## Protein content of unirradiated human HaCaT keratinocytes 7 days after mock treatment [1-220 of 1767]

HaCaT is an immortalized, non-tumorigenic human skin keratinocyte line. These cells served as mock-treated controls in a UVA irradiation experiment and were kept in culture for 7 days before whole-cell lysis.

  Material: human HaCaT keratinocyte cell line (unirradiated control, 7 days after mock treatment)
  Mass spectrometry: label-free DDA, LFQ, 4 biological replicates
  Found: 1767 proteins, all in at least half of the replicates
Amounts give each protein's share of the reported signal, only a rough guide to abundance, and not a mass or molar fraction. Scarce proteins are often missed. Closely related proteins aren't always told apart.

rank	gene	protein id	protein	amount (ppm)	found in
1	H2BC3/H2BC21/H2BC17/…	P33778	Histone H2B type 1-B	64000	4/4
2	ACTG1	P63261	Actin, cytoplasmic 2	38000	4/4
3	GAPDH	P04406	Glyceraldehyde-3-phosphate dehydrogenase	28000	4/4
4	ANXA2/ANXA2P2	P07355	Annexin A2	27000	4/4
5	H2AC18/H2AC20	Q6FI13	Histone H2A type 2-A	21000	4/4
6	S100A11	P31949	Protein S100-A11	18000	4/4
7	H4C1	P62805	Histone H4	17000	4/4
8	ACTA1/ACTC1/ACTA2/…	P68133	Actin, alpha skeletal muscle	17000	4/4
9	KRT5	P13647	Keratin, type II cytoskeletal 5	16000	4/4
10	EEF1A1/EEF1A1P5	P68104	Elongation factor 1-alpha 1	15000	4/4
11	CFL1	P23528	Cofilin-1	14000	4/4
12	PPIA	P62937	Peptidyl-prolyl cis-trans isomerase A	13000	4/4
13	KRT13	P13646	Keratin, type I cytoskeletal 13	11000	4/4
14	PKM	P14618	Pyruvate kinase PKM	10000	4/4
15	H3C1/H3-4/H3-5	P68431	Histone H3.1	9900	4/4
16	SET/SETSIP	Q01105	Protein SET	9300	4/4
17	GSTP1	P09211	Glutathione S-transferase P	8900	4/4
18	ENO1	P06733	Alpha-enolase	7800	4/4
19	TMSB4X	P62328	Thymosin beta-4	7400	4/4
20	TUBB4B	P68371	Tubulin beta-4B chain	7300	4/4
21	KRT8	P05787	Keratin, type II cytoskeletal 8	7200	4/4
22	KRT14	P02533	Keratin, type I cytoskeletal 14	6700	4/4
23	YWHAE	P62258	14-3-3 protein epsilon	6600	4/4
24	ANXA1	P04083	Annexin A1	6500	4/4
25	CSE1L	P55060	Exportin-2	6500	4/4
26	H2BC9/H2BC15/H2BC4/…	Q93079	Histone H2B type 1-H	6200	4/4
27	KRT7	P08729	Keratin, type II cytoskeletal 7	6200	4/4
28	HSPB1	P04792	Heat shock protein beta-1	5900	4/4
29	KRT19	P08727	Keratin, type I cytoskeletal 19	5500	4/4
30	KRT6A/KRT6C	P02538	Keratin, type II cytoskeletal 6A	5400	4/4
31	SERPINB5	P36952	Serpin B5	5300	4/4
32	TXN	P10599	Thioredoxin	5200	4/4
33	TPI1	P60174	Triosephosphate isomerase	4900	4/4
34	TUBA1B	P68363	Tubulin alpha-1B chain	4600	4/4
35	SFN	P31947	14-3-3 protein sigma	4500	4/4
36	ATP5F1B	P06576	ATP synthase F(1) complex subunit beta, mitochondrial	4200	4/4
37	HSPD1	P10809	60 kDa heat shock protein, mitochondrial	4000	4/4
38	PFN1	P07737	Profilin-1	3700	4/4
39	PDIA3	P30101	Protein disulfide-isomerase A3	3600	4/4
40	NPM1	P06748	Nucleophosmin	3600	4/4
41	CKMT1A	P12532	Creatine kinase U-type, mitochondrial	3600	4/4
42	HSPA8	P11142	Heat shock cognate 71 kDa protein	3600	4/4
43	HNRNPA2B1	P22626	Heterogeneous nuclear ribonucleoproteins A2/B1	3500	4/4
44	KRT15	P19012	Keratin, type I cytoskeletal 15	3400	4/4
45	CALM3/CALM2/CALM1	P0DP25	Calmodulin-3	3300	4/4
46	S100A10	P60903	Protein S100-A10	3300	4/4
47	PRDX1	Q06830	Peroxiredoxin-1	3300	4/4
48	LDHA	P00338	L-lactate dehydrogenase A chain	3300	4/4
49	HSPA1A/HSPA1B	P0DMV8	Heat shock 70 kDa protein 1A	3200	4/4
50	LMNA	P02545	Prelamin-A/C	3100	4/4
51	YWHAZ	P63104	14-3-3 protein zeta/delta	3100	4/4
52	HSP90AA1	P07900	Heat shock protein HSP 90-alpha	3100	4/4
53	PRDX5	P30044	Peroxiredoxin-5, mitochondrial	3100	4/4
54	MDH2	P40926	Malate dehydrogenase, mitochondrial	3000	4/4
55	ALDOA	P04075	Fructose-bisphosphate aldolase A	2900	4/4
56	HNRNPK	P61978	Heterogeneous nuclear ribonucleoprotein K	2900	4/4
57	KRT17	Q04695	Keratin, type I cytoskeletal 17	2600	4/4
58	HSPE1	P61604	10 kDa heat shock protein, mitochondrial	2600	4/4
59	NME1	P15531	Nucleoside diphosphate kinase A	2500	4/4
60	KRT4	P19013	Keratin, type II cytoskeletal 4	2400	4/4
61	HNRNPA1/HNRNPA1L2	P09651	Heterogeneous nuclear ribonucleoprotein A1	2400	4/4
62	RPLP1	P05386	Large ribosomal subunit protein P1	2400	4/4
63	PDLIM1	O00151	PDZ and LIM domain protein 1	2400	4/4
64	ATP5F1A	P25705	ATP synthase F(1) complex subunit alpha, mitochondrial	2300	4/4
65	NCL	P19338	Nucleolin	2300	4/4
66	MYL6	P60660	Myosin light polypeptide 6	2300	4/4
67	PGK1	P00558	Phosphoglycerate kinase 1	2200	4/4
68	TKT	P29401	Transketolase	2200	4/4
69	TAGLN2	P37802	Transgelin-2	2100	4/4
70	B2M	P61769	Beta-2-microglobulin	2100	4/4
71	PTMA	P06454	Prothymosin alpha	2100	4/4
72	CRIP1	P50238	Cysteine-rich protein 1	2000	4/4
73	ADIRF	Q15847	Adipogenesis regulatory factor	2000	4/4
74	HNRNPC	P07910	Heterogeneous nuclear ribonucleoproteins C1/C2	2000	4/4
75	HSPA5	P11021	Endoplasmic reticulum chaperone BiP	2000	4/4
76	ASS1	P00966	Argininosuccinate synthase	2000	4/4
77	AHNAK	Q09666	Neuroblast differentiation-associated protein AHNAK	1900	4/4
78	HNRNPF	P52597	Heterogeneous nuclear ribonucleoprotein F	1900	4/4
79	YWHAB	P31946	14-3-3 protein beta/alpha	1800	4/4
80	EIF4A1	P60842	Eukaryotic initiation factor 4A-I	1800	4/4
81	TUBB8	Q3ZCM7	Tubulin beta-8 chain	1800	4/4
82	HNRNPU	Q00839	Heterogeneous nuclear ribonucleoprotein U	1800	4/4
83	JUP	P14923	Junction plakoglobin	1800	4/4
84	TUFM	P49411	Elongation factor Tu, mitochondrial	1700	4/4
85	EEF2	P13639	Elongation factor 2	1700	4/4
86	ANP32A	P39687	Acidic leucine-rich nuclear phosphoprotein 32 family member A	1700	4/4
87	EEF1D	P29692	Elongation factor 1-delta	1600	4/4
88	HMGB1	P09429	High mobility group protein B1	1600	4/4
89	HNRNPD	Q14103	Heterogeneous nuclear ribonucleoprotein D0	1600	4/4
90	SOD1	P00441	Superoxide dismutase [Cu-Zn]	1600	4/4
91	TPM4	P67936	Tropomyosin alpha-4 chain	1500	4/4
92	HSP90AB1	P08238	Heat shock protein HSP 90-beta	1500	4/4
93	RPLP2	P05387	Large ribosomal subunit protein P2	1500	4/4
94	EEF1G	P26641	Elongation factor 1-gamma	1500	4/4
95	HADHB	P55084	Trifunctional enzyme subunit beta, mitochondrial	1500	4/4
96	H2AC6/H2AC25/H2AC4	Q93077	Histone H2A type 1-C	1500	4/4
97	RPSA	P08865	Small ribosomal subunit protein uS2	1500	4/4
98	FSCN1	Q16658	Fascin	1500	4/4
99	S100A6	P06703	Protein S100-A6	1400	4/4
100	RPS7	P62081	Small ribosomal subunit protein eS7	1400	4/4
101	GOT2	P00505	Aspartate aminotransferase, mitochondrial	1400	4/4
102	TACSTD2	P09758	Tumor-associated calcium signal transducer 2	1300	4/4
103	TUBB	P07437	Tubulin beta chain	1300	4/4
104	CAPNS1	P04632	Calpain small subunit 1	1300	4/4
105	CALR	P27797	Calreticulin	1300	4/4
106	H1-2	P16403	Histone H1.2	1300	4/4
107	H2AX/H2AC1	P16104	Histone H2AX	1300	4/4
108	PPIB	P23284	Peptidyl-prolyl cis-trans isomerase B	1300	4/4
109	PTBP1	P26599	Polypyrimidine tract-binding protein 1	1300	4/4
110	VDAC1	P21796	Non-selective voltage-gated ion channel VDAC1	1300	4/4
111	CD9	P21926	CD9 antigen	1300	4/4
112	GPNMB	Q14956	Transmembrane glycoprotein NMB	1300	4/4
113	PCBP1	Q15365	Poly(rC)-binding protein 1	1200	4/4
114	PEBP1	P30086	Phosphatidylethanolamine-binding protein 1	1200	4/4
115	RPL22	P35268	Large ribosomal subunit protein eL22	1200	4/4
116	PSMA1	P25786	Proteasome subunit alpha type-1	1200	4/4
117	PGAM1	P18669	Phosphoglycerate mutase 1	1200	4/4
118	RPS17	P08708	Small ribosomal subunit protein eS17	1200	4/4
119	IVL	P07476	Involucrin	1200	4/4
120	HNRNPM	P52272	Heterogeneous nuclear ribonucleoprotein M	1200	4/4
121	ATP5PO	P48047	ATP synthase peripheral stalk subunit OSCP, mitochondrial	1200	4/4
122	YWHAG	P61981	14-3-3 protein gamma	1200	4/4
123	S100A2	P29034	Protein S100-A2	1200	4/4
124	HDGF	P51858	Hepatoma-derived growth factor	1100	4/4
125	SFPQ	P23246	Splicing factor, proline- and glutamine-rich	1100	4/4
126	EZR	P15311	Ezrin	1100	4/4
127	RPL38	P63173	Large ribosomal subunit protein eL38	1100	4/4
128	MIF	P14174	Macrophage migration inhibitory factor	1100	4/4
129	MYH9	P35579	Myosin-9	1100	4/4
130	LASP1	Q14847	LIM and SH3 domain protein 1	1100	4/4
131	VCP	P55072	Transitional endoplasmic reticulum ATPase	1100	4/4
132	PSMA5	P28066	Proteasome subunit alpha type-5	1100	4/4
133	PHB1	P35232	Prohibitin 1	1100	4/4
134	RAN	P62826	GTP-binding nuclear protein Ran	1100	4/4
135	EIF5A/EIF5AL1	P63241	Eukaryotic translation initiation factor 5A-1	1100	4/4
136	PRDX6	P30041	Peroxiredoxin-6	1000	4/4
137	MSN	P26038	Moesin	1000	4/4
138	SERPINH1	P50454	Serpin H1	1000	4/4
139	HNRNPH1	P31943	Heterogeneous nuclear ribonucleoprotein H	1000	4/4
140	COX5A	P20674	Cytochrome c oxidase subunit 5A, mitochondrial	1000	4/4
141	SLC25A6	P12236	ADP/ATP translocase 3	1000	4/4
142	UBA1	P22314	Ubiquitin-like modifier-activating enzyme 1	1000	4/4
143	FH	P07954	Fumarate hydratase, mitochondrial	1000	4/4
144	NONO	Q15233	Non-POU domain-containing octamer-binding protein	1000	4/4
145	HADHA	P40939	Trifunctional enzyme subunit alpha, mitochondrial	1000	4/4
146	SCGB1A1	P11684	Uteroglobin	1000	4/4
147	PSMA2	P25787	Proteasome subunit alpha type-2	990	4/4
148	FLNB	O75369	Filamin-B	970	4/4
149	RPS12	P25398	Small ribosomal subunit protein eS12	960	4/4
150	VDAC2	P45880	Non-selective voltage-gated ion channel VDAC2	960	4/4
151	PHGDH	O43175	D-3-phosphoglycerate dehydrogenase	960	4/4
152	XRCC5	P13010	X-ray repair cross-complementing protein 5	950	4/4
153	IDH1	O75874	Isocitrate dehydrogenase [NADP] cytoplasmic	950	4/4
154	YWHAQ	P27348	14-3-3 protein theta	940	4/4
155	SRSF3	P84103	Serine/arginine-rich splicing factor 3	940	4/4
156	RNH1	P13489	Ribonuclease inhibitor	930	4/4
157	RPS27A/UBC/UBB/…	P62979	Ubiquitin-ribosomal protein eS31 fusion protein	920	4/4
158	TALDO1	P37837	Transaldolase	920	4/4
159	EIF1	P41567	Eukaryotic translation initiation factor 1	910	3/4
160	TMSB10	P63313	Thymosin beta-10	910	4/4
161	TRIM29	Q14134	Tripartite motif-containing protein 29	910	4/4
162	CAVIN1	Q6NZI2	Caveolae-associated protein 1	890	4/4
163	ACTN4	O43707	Alpha-actinin-4	890	4/4
164	XRCC6	P12956	X-ray repair cross-complementing protein 6	890	4/4
165	GLUD1/GLUD2	P00367	Glutamate dehydrogenase 1, mitochondrial	890	4/4
166	CLIC1	O00299	Chloride intracellular channel protein 1	890	4/4
167	HNRNPL	P14866	Heterogeneous nuclear ribonucleoprotein L	890	4/4
168	FKBP1A	P62942	Peptidyl-prolyl cis-trans isomerase FKBP1A	880	4/4
169	CAV1	Q03135	Caveolin-1	870	4/4
170	EIF6	P56537	Eukaryotic translation initiation factor 6	870	4/4
171	DSP	P15924	Desmoplakin	860	4/4
172	PPL	O60437	Periplakin	860	4/4
173	SERBP1	Q8NC51	SERPINE1 mRNA-binding protein 1	860	4/4
174	DEK	P35659	Protein DEK	860	4/4
175	PSAP	P07602	Prosaposin	860	4/4
176	ANP32B	Q92688	Acidic leucine-rich nuclear phosphoprotein 32 family member B	850	4/4
177	KRT1	P04264	Keratin, type II cytoskeletal 1	850	4/4
178	HNRNPUL2	Q1KMD3	Heterogeneous nuclear ribonucleoprotein U-like protein 2	850	4/4
179	PCBP2	Q15366	Poly(rC)-binding protein 2	840	4/4
180	RACK1	P63244	Small ribosomal subunit protein RACK1	840	4/4
181	ALDOC	P09972	Fructose-bisphosphate aldolase C	840	4/4
182	GPI	P06744	Glucose-6-phosphate isomerase	830	4/4
183	CLTC	Q00610	Clathrin heavy chain 1	830	4/4
184	RPS10	P46783	Small ribosomal subunit protein eS10	830	4/4
185	HNRNPA3	P51991	Heterogeneous nuclear ribonucleoprotein A3	820	4/4
186	EPPK1	P58107	Epiplakin	820	4/4
187	SLC3A2	P08195	Amino acid transporter heavy chain SLC3A2	820	4/4
188	ALDH1A3	P47895	Retinaldehyde dehydrogenase 3	810	4/4
189	PSME2	Q9UL46	Proteasome activator complex subunit 2	810	4/4
190	ATP5F1D	P30049	ATP synthase F(1) complex subunit delta, mitochondrial	810	4/4
191	PPA1	Q15181	Inorganic pyrophosphatase	800	4/4
192	MATR3	P43243	Matrin-3	800	4/4
193	ANXA5	P08758	Annexin A5	800	4/4
194	PSME1	Q06323	Proteasome activator complex subunit 1	800	4/4
195	DSTN	P60981	Destrin	790	4/4
196	HMGA1	P17096	High mobility group protein HMG-I/HMG-Y	790	4/4
197	MVP	Q14764	Major vault protein	790	4/4
198	HSP90B1	P14625	Endoplasmin	780	4/4
199	RPL10	P27635	Large ribosomal subunit protein uL16	780	4/4
200	AHCY	P23526	Adenosylhomocysteinase	780	4/4
201	PA2G4	Q9UQ80	Proliferation-associated protein 2G4	780	4/4
202	TPM3	P06753	Tropomyosin alpha-3 chain	780	4/4
203	CA2	P00918	Carbonic anhydrase 2	770	4/4
204	GGCT	O75223	Gamma-glutamylcyclotransferase	770	4/4
205	TPT1	P13693	Translationally-controlled tumor protein	770	4/4
206	CAP1	Q01518	Adenylyl cyclase-associated protein 1	770	4/4
207	ANXA8	P13928	Annexin A8	770	4/4
208	PAFAH1B2	P68402	Platelet-activating factor acetylhydrolase IB subunit alpha2	760	4/4
209	SLC25A5	P05141	ADP/ATP translocase 2	760	4/4
210	RANBP1	P43487	Ran-specific GTPase-activating protein	760	4/4
211	MDH1	P40925	Malate dehydrogenase, cytoplasmic	760	4/4
212	FCRL3	Q96P31	Fc receptor-like protein 3	750	2/4
213	PARK7	Q99497	Parkinson disease protein 7	750	4/4
214	AK2	P54819	Adenylate kinase 2, mitochondrial	750	4/4
215	YBX1	P67809	Y-box-binding protein 1	750	4/4
216	DYNLL1	P63167	Dynein light chain 1, cytoplasmic	740	4/4
217	PLS3	P13797	Plastin-3	740	4/4
218	LAMP1	P11279	Lysosome-associated membrane glycoprotein 1	730	4/4
219	GSN	P06396	Gelsolin	730	4/4
220	DDX39B	Q13838	Spliceosome RNA helicase DDX39B	730	4/4

Histones, actin, GAPDH and annexin A2 are among the most abundant proteins. Several keratins are prominent: basal KRT5 and KRT14 together with KRT13, KRT19, KRT7 and KRT8, which HaCaT cells express in culture.